== Ketogenic versus standard diet: plasma polar metabolites in mice with human gut microbiota in an AOM/DSS colorectal cancer model ==

Mice carrying a transplanted healthy human gut microbiome were given AOM and DSS to induce colorectal tumours. After the final DSS cycle they were split between a ketogenic diet (very high fat, almost no carbohydrate) and standard chow. Portal-vein plasma was collected at the endpoint under ketamine/medetomidine anaesthesia and profiled by HILIC LC-MS. The study links the ketogenic diet to a shifted gut microbiome and a lower tumour burden.

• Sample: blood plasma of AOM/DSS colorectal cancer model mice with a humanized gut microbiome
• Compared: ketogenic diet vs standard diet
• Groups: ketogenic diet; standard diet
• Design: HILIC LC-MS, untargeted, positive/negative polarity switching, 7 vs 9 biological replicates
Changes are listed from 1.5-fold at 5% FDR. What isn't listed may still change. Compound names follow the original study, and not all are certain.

Of 81 compounds compared, 7 were higher and 6 lower in “ketogenic diet” than in “standard diet”.

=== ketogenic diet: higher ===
• CAR 14:0	2.7×
• Cystine	1.9×
• Nicotinamide	1.9×
• Galactose or Mannose or Glucose	1.8×
• Fructose	1.8×
• Taurine	1.6×
• Nicotinic acid	1.6×

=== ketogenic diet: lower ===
• Indole-3-propionic acid	9×
• Indole	2.2×
• Hydroxyproline	2.2×
• Dopamine	1.7×
• Carnitine	1.6×
• 5-Hydroxyindoleacetic acid	1.6×

Indole-3-propionic acid falls most strongly on the ketogenic diet; it is made only by gut bacteria from tryptophan, so its drop fits a diet-driven change in the microbiome. Myristoylcarnitine, a long-chain acylcarnitine, rises while free carnitine falls, consistent with heavier fatty acid oxidation on a high-fat diet. The rise in hexose should be read with care, as medetomidine anaesthesia itself raises blood glucose. Intensities were normalized to total metabolite signal, so the changes are in each metabolite's share of signal rather than in absolute amount.